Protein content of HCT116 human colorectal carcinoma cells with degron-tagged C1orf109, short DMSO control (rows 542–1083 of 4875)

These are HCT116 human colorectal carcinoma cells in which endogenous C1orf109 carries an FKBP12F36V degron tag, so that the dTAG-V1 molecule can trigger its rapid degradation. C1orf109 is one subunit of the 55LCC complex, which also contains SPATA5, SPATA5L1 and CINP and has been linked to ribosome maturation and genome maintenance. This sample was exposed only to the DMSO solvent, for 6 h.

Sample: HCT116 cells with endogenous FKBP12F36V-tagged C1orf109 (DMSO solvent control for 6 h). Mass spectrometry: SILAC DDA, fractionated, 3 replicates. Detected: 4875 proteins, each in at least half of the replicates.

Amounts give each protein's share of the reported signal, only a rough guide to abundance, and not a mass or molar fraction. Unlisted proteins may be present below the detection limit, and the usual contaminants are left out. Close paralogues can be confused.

rank,symbol,amount (%),seen_in
542,CD9,0.039,3/3
543,RPS11,0.039,3/3
544,TPM4,0.039,3/3
545,SF3A3,0.039,3/3
546,AP2A1,0.039,3/3
547,PCMT1,0.039,3/3
548,DPYSL2,0.038,3/3
549,ARCN1,0.038,3/3
550,ITGB1,0.038,3/3
551,GOLGB1,0.038,3/3
552,BZW1,0.038,3/3
553,LRRC47,0.038,3/3
554,IDH3B,0.038,3/3
555,OAT,0.038,3/3
556,LETM1,0.038,3/3
557,NDUFA8,0.038,3/3
558,MCM3,0.038,3/3
559,DNAJA2,0.038,3/3
560,PMPCA,0.038,3/3
561,MTCH2,0.037,3/3
562,EIF2S2,0.037,3/3
563,CHD4,0.037,3/3
564,CRYZ,0.037,3/3
565,KARS1,0.037,3/3
566,HP1BP3,0.037,3/3
567,MARS1,0.037,3/3
568,NAMPT,0.037,3/3
569,DDX17,0.037,3/3
570,CAST,0.036,3/3
571,YWHAQ,0.036,3/3
572,DDX27,0.036,3/3
573,NOMO2/NOMO3,0.036,3/3
574,SRSF4,0.036,3/3
575,RPS21,0.036,3/3
576,FUBP1,0.036,3/3
577,KHDRBS1,0.036,3/3
578,MCM6,0.036,3/3
579,ESYT1,0.036,3/3
580,ANXA11,0.036,3/3
581,PTK7,0.036,3/3
582,RPL35,0.036,3/3
583,CCAR2,0.036,3/3
584,ITGA2,0.036,3/3
585,CLTA,0.036,3/3
586,RPN2,0.036,3/3
587,SERPINB5,0.036,3/3
588,EMD,0.036,3/3
589,MYL6,0.036,3/3
590,PSMA2,0.036,3/3
591,PGD,0.036,3/3
592,TMED10,0.035,3/3
593,HDLBP,0.035,3/3
594,SF1,0.035,3/3
595,PSMA3,0.035,3/3
596,U2SURP,0.035,3/3
597,PGM1,0.035,3/3
598,CD109,0.035,3/3
599,ESYT2,0.035,3/3
600,DNAJB1,0.035,3/3
601,IGF2BP2,0.035,3/3
602,ECI1,0.035,3/3
603,SOD2,0.035,3/3
604,RBBP4,0.035,3/3
605,COX6C,0.035,3/3
606,UGGT1,0.035,3/3
607,NAA15,0.035,3/3
608,ALDOC,0.035,3/3
609,CAPZB,0.035,3/3
610,RPL21,0.034,3/3
611,CBX3,0.034,3/3
612,MACF1,0.034,3/3
613,DNM1L,0.034,3/3
614,AK1,0.034,3/3
615,RCC1,0.034,3/3
616,DDX42,0.034,3/3
617,CCDC47,0.034,3/3
618,ELAVL1,0.034,3/3
619,EIF3C/EIF3CL,0.033,3/3
620,NDUFS3,0.033,3/3
621,RDX,0.033,3/3
622,UBE2L3/UBE2L5,0.033,3/3
623,DEK,0.033,3/3
624,DLST,0.033,3/3
625,SNU13,0.033,3/3
626,GFPT1,0.033,3/3
627,PTCD3,0.033,3/3
628,SEPTIN2,0.033,3/3
629,BLVRB,0.033,3/3
630,AK3,0.033,3/3
631,NAT10,0.033,3/3
632,DHX30,0.033,3/3
633,RPS8,0.033,3/3
634,PDHB,0.033,3/3
635,XRN2,0.033,3/3
636,EIF3H,0.033,3/3
637,SMC1A,0.032,3/3
638,ACOT9,0.032,3/3
639,ATP5PB,0.032,3/3
640,GNL3,0.032,3/3
641,PLS1,0.032,3/3
642,TRIM25,0.032,3/3
643,RPL24,0.032,3/3
644,RTN4,0.032,3/3
645,PRPF19,0.032,3/3
646,HNRNPF,0.032,3/3
647,UGDH,0.032,3/3
648,PSMB3,0.032,3/3
649,CNDP2,0.032,3/3
650,NSF,0.032,3/3
651,DNM2,0.032,3/3
652,ABHD11,0.032,3/3
653,CTSD,0.032,3/3
654,FTH1,0.031,3/3
655,METAP2,0.031,3/3
656,CYCS,0.031,3/3
657,PGAM5,0.031,3/3
658,USP7,0.031,3/3
659,MCM4,0.031,3/3
660,CYB5R3,0.031,3/3
661,APEH,0.031,3/3
662,CORO1B,0.031,3/3
663,FUBP3,0.031,3/3
664,COX5A,0.031,3/3
665,SHTN1,0.031,3/3
666,PDS5A,0.031,3/3
667,IDE,0.031,3/3
668,EIF4G2,0.031,3/3
669,RAB10,0.031,3/3
670,CYC1,0.031,3/3
671,RPL9,0.031,3/3
672,GNL2,0.031,3/3
673,ISYNA1,0.031,3/3
674,SMC3,0.031,3/3
675,PITRM1,0.031,3/3
676,ATP5ME,0.031,3/3
677,REEP5,0.031,3/3
678,ADH5,0.031,3/3
679,HNRNPUL1,0.031,3/3
680,PNP,0.031,3/3
681,OCIAD1,0.031,3/3
682,MYH10,0.031,3/3
683,CCDC124,0.031,3/3
684,PDHA1,0.031,3/3
685,PMPCB,0.03,3/3
686,SKP1,0.03,3/3
687,ROCK2,0.03,3/3
688,TMPO,0.03,3/3
689,ATXN2L,0.03,3/3
690,ESD,0.03,3/3
691,PSMC3,0.03,3/3
692,FBXO2,0.03,3/3
693,RHOA,0.03,3/3
694,ACO2,0.03,3/3
695,ATP6V1A,0.03,3/3
696,EPB41L2,0.03,3/3
697,RBP1,0.03,3/3
698,VAPB,0.03,3/3
699,ITGA6,0.03,3/3
700,TES,0.03,3/3
701,FAM162A,0.03,3/3
702,FUS,0.03,3/3
703,SON,0.03,3/3
704,RCN1,0.03,3/3
705,CPT1A,0.03,3/3
706,BSG,0.03,3/3
707,NARS1,0.03,3/3
708,API5,0.03,3/3
709,KPNA2,0.03,3/3
710,SNRPA,0.029,3/3
711,EVPL,0.029,3/3
712,TUBB8,0.029,3/3
713,APMAP,0.029,3/3
714,GAA,0.029,3/3
715,CHORDC1,0.029,3/3
716,WARS1,0.029,3/3
717,VPS35,0.029,3/3
718,TPM2,0.029,3/3
719,PRMT5,0.029,3/3
720,MYH14,0.029,3/3
721,UBAP2L,0.029,3/3
722,RPS27,0.029,3/3
723,EBNA1BP2,0.029,3/3
724,RPL35A,0.029,3/3
725,TRMT112,0.029,3/3
726,TRMT10C,0.029,3/3
727,FEN1,0.029,3/3
728,PCK2,0.029,3/3
729,CLIP1,0.029,2/3
730,GTF2I,0.029,3/3
731,H1-0,0.029,3/3
732,PEDS1-UBE2V1,0.029,3/3
733,UNC45A,0.029,3/3
734,SDHB,0.029,3/3
735,ERP44,0.028,3/3
736,UPF1,0.028,3/3
737,DFFA,0.028,3/3
738,TCERG1,0.028,3/3
739,SUCLG1,0.028,3/3
740,PABPC4,0.028,3/3
741,IDH2,0.028,3/3
742,NOLC1,0.028,3/3
743,PES1,0.028,3/3
744,SET/SETSIP,0.028,3/3
745,S100A10,0.028,3/3
746,S100A11,0.028,3/3
747,TBCA,0.028,3/3
748,REEP6,0.028,3/3
749,NAP1L4,0.028,3/3
750,PSMA4,0.028,3/3
751,NPLOC4,0.028,3/3
752,NUP93,0.028,3/3
753,BUB3,0.028,3/3
754,PSMB7,0.028,3/3
755,EDC4,0.028,3/3
756,AKR7A2,0.027,3/3
757,UBE2I,0.027,3/3
758,NUCB1,0.027,3/3
759,PRPF6,0.027,3/3
760,ANXA4,0.027,3/3
761,F11R,0.027,3/3
762,CMPK1,0.027,3/3
763,RCC2,0.027,3/3
764,HPCAL1/HPCA,0.027,3/3
765,GLOD4,0.027,3/3
766,ALCAM,0.027,3/3
767,SNRPD2,0.027,3/3
768,RPL34,0.027,3/3
769,AKR1A1,0.027,3/3
770,RBBP6,0.027,3/3
771,CKAP5,0.027,3/3
772,PSIP1,0.027,3/3
773,AGK,0.027,3/3
774,UBA6,0.027,3/3
775,PSPC1,0.027,3/3
776,SUCLA2,0.027,3/3
777,NIPSNAP1,0.027,3/3
778,SLTM,0.027,3/3
779,CAVIN1,0.027,3/3
780,COPS2,0.027,3/3
781,HIBCH,0.027,3/3
782,RRP1,0.027,3/3
783,RRS1,0.027,3/3
784,PSMC6,0.027,3/3
785,TCEA1,0.027,3/3
786,PYGB,0.026,3/3
787,PRRC2C,0.026,3/3
788,COPB2,0.026,3/3
789,SART1,0.026,3/3
790,EIF3E,0.026,3/3
791,RPLP1,0.026,3/3
792,ERH,0.026,3/3
793,CHCHD3,0.026,3/3
794,ALDH2,0.026,3/3
795,PPP3CA,0.026,3/3
796,RPL29,0.026,3/3
797,TOMM40,0.026,3/3
798,LRPAP1,0.026,3/3
799,CORO1C,0.026,3/3
800,EIF4H,0.026,3/3
801,NDUFV1,0.026,3/3
802,CAPN1,0.026,3/3
803,EHD1,0.026,3/3
804,ME1,0.026,3/3
805,U2AF1/U2AF1L4,0.026,3/3
806,TUBA1B,0.026,3/3
807,PSME3,0.026,3/3
808,PTGES2,0.026,3/3
809,MAOB,0.026,3/3
810,ACO1,0.026,3/3
811,COPS4,0.025,3/3
812,NSA2,0.025,3/3
813,RAB6A,0.025,3/3
814,PTPN1,0.025,3/3
815,SART3,0.025,3/3
816,HDAC1,0.025,3/3
817,RBM25,0.025,3/3
818,GNB1,0.025,3/3
819,MAP2K2,0.025,3/3
820,HMOX2,0.025,3/3
821,STRAP,0.025,3/3
822,NDUFS2,0.025,3/3
823,ACSL3,0.025,3/3
824,FXR1,0.025,3/3
825,SUGT1,0.024,3/3
826,SFXN1,0.024,3/3
827,DDX18,0.024,3/3
828,RNH1,0.024,3/3
829,RAB14,0.024,3/3
830,SNRPG/SNRPGP15,0.024,3/3
831,PPID,0.024,3/3
832,MTDH,0.024,3/3
833,RALY,0.024,3/3
834,SMARCA5,0.024,3/3
835,PSMD3,0.024,3/3
836,DDOST,0.024,3/3
837,RPS23,0.024,3/3
838,TFAM,0.024,3/3
839,MANF,0.024,3/3
840,PSMB5,0.024,3/3
841,RBM4,0.024,3/3
842,UBR4,0.024,3/3
843,DSTN,0.024,3/3
844,ALDH7A1,0.024,3/3
845,TRIM72,0.024,3/3
846,PAK2,0.024,3/3
847,CAMK2D,0.024,3/3
848,ME2,0.024,3/3
849,CKMT1A,0.024,3/3
850,S100A14,0.024,3/3
851,PDLIM7,0.024,3/3
852,MRPS27,0.024,3/3
853,DIAPH1,0.024,3/3
854,RBM28,0.024,3/3
855,NUP98,0.024,3/3
856,MISP,0.023,3/3
857,CCDC9B,0.023,3/3
858,NDUFB10,0.023,3/3
859,SLC25A22,0.023,3/3
860,WDR12,0.023,3/3
861,ANXA7,0.023,3/3
862,AIFM1,0.023,3/3
863,MRPS22,0.023,3/3
864,MCM2,0.023,3/3
865,HMOX1,0.023,3/3
866,PAPSS1,0.023,3/3
867,NUDT21,0.023,3/3
868,ABHD14B,0.023,3/3
869,ATP5IF1,0.023,3/3
870,SCFD1,0.023,3/3
871,PUM3,0.023,3/3
872,FKBP3,0.023,3/3
873,CDCP1,0.023,3/3
874,USP39,0.023,3/3
875,EIF4E,0.023,3/3
876,MTREX,0.023,3/3
877,S100A13,0.023,3/3
878,GATD3,0.023,3/3
879,LGALS3BP,0.023,3/3
880,PCBP1,0.023,3/3
881,PKP3,0.023,3/3
882,NSFL1C,0.023,3/3
883,AK4,0.023,3/3
884,TNPO1,0.023,3/3
885,ACADM,0.023,3/3
886,TP53BP1,0.023,3/3
887,PSMD4,0.023,3/3
888,RNPEP,0.022,3/3
889,RPL36,0.022,3/3
890,COX5B,0.022,3/3
891,METAP1,0.022,3/3
892,EIF4B,0.022,3/3
893,ATP2B4,0.022,3/3
894,RPL38,0.022,3/3
895,PYCR2,0.022,3/3
896,DKC1,0.022,3/3
897,DAP3,0.022,3/3
898,NUDT5,0.022,3/3
899,EPCAM,0.022,3/3
900,SUCLG2,0.022,3/3
901,CLPX,0.022,3/3
902,ABCE1,0.022,3/3
903,SLC25A24,0.022,3/3
904,PPM1G,0.022,3/3
905,BOP1,0.022,3/3
906,ERP29,0.022,3/3
907,RPL14,0.022,3/3
908,VDAC3,0.022,3/3
909,HNRNPUL2,0.022,3/3
910,STAT1,0.022,3/3
911,HUWE1,0.022,3/3
912,MRPS23,0.022,3/3
913,ACAD9,0.022,3/3
914,ACADSB,0.022,3/3
915,PSMD7,0.022,3/3
916,BAIAP2,0.022,3/3
917,ECHS1,0.022,3/3
918,STMN1,0.022,3/3
919,RAP1B/RAP1BL,0.022,3/3
920,SEPTIN11,0.022,3/3
921,POLDIP3,0.022,3/3
922,ALDH9A1,0.022,3/3
923,SLC25A1,0.022,3/3
924,TOR1AIP1,0.022,3/3
925,MTHFD2,0.021,3/3
926,LYPLA2,0.021,3/3
927,ASPH,0.021,3/3
928,RRP1B,0.021,3/3
929,GSS,0.021,3/3
930,PSME2,0.021,3/3
931,HNRNPDL,0.021,3/3
932,COMT,0.021,3/3
933,PSMD8,0.021,3/3
934,ZYX,0.021,3/3
935,PRPF40A,0.021,3/3
936,CTNNA2,0.021,3/3
937,TAF15,0.021,3/3
938,OPA1,0.021,3/3
939,HSD17B12,0.021,3/3
940,TUBB4A,0.021,3/3
941,PGM2,0.021,3/3
942,NANS,0.021,3/3
943,ELOC,0.021,3/3
944,DDX24,0.021,3/3
945,PGM3,0.021,3/3
946,MTA2,0.021,3/3
947,GSPT1,0.021,3/3
948,MAVS,0.021,3/3
949,CLIC4,0.021,3/3
950,PFAS,0.021,3/3
951,SMARCC2,0.021,3/3
952,GLS,0.021,3/3
953,PAFAH1B2,0.021,3/3
954,CDK11B,0.021,3/3
955,UQCRH/UQCRHL,0.021,3/3
956,SEC22B,0.021,3/3
957,MRTO4,0.021,3/3
958,UTP18,0.021,3/3
959,GNG12,0.021,3/3
960,NUCB2,0.021,3/3
961,PRMT1,0.021,3/3
962,ARHGDIA,0.021,3/3
963,UBE2H,0.021,3/3
964,RBM39,0.02,3/3
965,PPP1R12A,0.02,3/3
966,PCNP,0.02,3/3
967,ERLIN1,0.02,3/3
968,UQCRQ,0.02,3/3
969,HCFC1,0.02,3/3
970,NUP210,0.02,3/3
971,NACA,0.02,3/3
972,DNAJB11,0.02,3/3
973,YWHAH,0.02,3/3
974,PACSIN2,0.02,3/3
975,DPP3,0.02,3/3
976,CNN2,0.02,3/3
977,UTP14A,0.02,3/3
978,DNAJA1,0.02,3/3
979,LUC7L3,0.02,3/3
980,CAPG,0.02,3/3
981,DBI,0.02,3/3
982,RPF2,0.02,3/3
983,TMOD3,0.02,3/3
984,CDC5L,0.02,3/3
985,FKBP1A,0.02,3/3
986,NOL6,0.02,3/3
987,CPSF6,0.02,3/3
988,DDX47,0.02,3/3
989,MVD,0.02,3/3
990,SLC25A11,0.02,3/3
991,MOGS,0.02,3/3
992,PDLIM1,0.02,3/3
993,TBRG4,0.02,3/3
994,HTATIP2,0.02,3/3
995,SCP2,0.02,3/3
996,NUP155,0.02,3/3
997,DCTN1,0.02,3/3
998,IK,0.02,3/3
999,UBE2K,0.02,3/3
1000,MAT2A,0.02,3/3
1001,CAPN2,0.02,3/3
1002,BLMH,0.02,3/3
1003,TECR,0.02,3/3
1004,DDX23,0.019,3/3
1005,TWF2,0.019,3/3
1006,ADIRF,0.019,3/3
1007,UGP2,0.019,3/3
1008,EDF1,0.019,3/3
1009,LLGL2,0.019,3/3
1010,ZFR,0.019,3/3
1011,SRRM1,0.019,3/3
1012,SF3A2,0.019,3/3
1013,NDUFA5,0.019,3/3
1014,KPNA3,0.019,3/3
1015,FAF2,0.019,3/3
1016,SNRPN/SNRPB,0.019,3/3
1017,RPRD1B,0.019,3/3
1018,PLOD1,0.019,3/3
1019,AP3D1,0.019,3/3
1020,HSDL2,0.019,3/3
1021,MCM7,0.019,3/3
1022,NOP16,0.019,3/3
1023,SEC23IP,0.019,3/3
1024,RPL22,0.019,3/3
1025,SAMHD1,0.019,3/3
1026,STK39,0.019,3/3
1027,ABCD3,0.019,3/3
1028,CNTNAP2,0.019,3/3
1029,HDHD5,0.019,3/3
1030,FARSA,0.019,3/3
1031,SRP68,0.019,3/3
1032,SEC31A,0.019,3/3
1033,NAXE,0.019,3/3
1034,ATAD3A,0.019,3/3
1035,CALD1,0.019,3/3
1036,CAPNS1,0.019,3/3
1037,HSPA4L,0.019,3/3
1038,SGTA,0.019,3/3
1039,WDR43,0.019,3/3
1040,BRIX1,0.019,3/3
1041,FKBP2,0.019,3/3
1042,MRPS34,0.018,3/3
1043,CTBP2,0.018,3/3
1044,YARS2,0.018,3/3
1045,TWF1,0.018,3/3
1046,SUN1,0.018,3/3
1047,SRSF9,0.018,3/3
1048,MIPEP,0.018,3/3
1049,IPO7,0.018,3/3
1050,KRR1,0.018,3/3
1051,EHD4,0.018,3/3
1052,PREP,0.018,3/3
1053,PRKAR2A,0.018,3/3
1054,NPC2,0.018,3/3
1055,PSMB6,0.018,3/3
1056,CDK1,0.018,3/3
1057,ECH1,0.018,3/3
1058,MAPRE1,0.018,3/3
1059,ERO1A,0.018,3/3
1060,NAP1L1,0.018,3/3
1061,NDRG1,0.018,3/3
1062,SERPINB1,0.018,3/3
1063,AIMP1,0.018,3/3
1064,UFD1,0.018,3/3
1065,HIP1R,0.018,3/3
1066,AIMP2,0.018,3/3
1067,PPA2,0.018,3/3
1068,MRPS35,0.018,3/3
1069,PGRMC1,0.018,3/3
1070,SMCHD1,0.018,3/3
1071,DLG1,0.018,3/3
1072,DCTPP1,0.018,3/3
1073,SRSF11,0.018,3/3
1074,PLIN3,0.018,3/3
1075,RPL18A,0.018,3/3
1076,AP3B1,0.018,3/3
1077,FAM120A,0.018,3/3
1078,ALDH3A2,0.018,3/3
1079,SAP18,0.018,3/3
1080,SDAD1,0.018,3/3
1081,RALB,0.018,3/3
1082,TUBB6,0.018,3/3
1083,POLR2A,0.017,3/3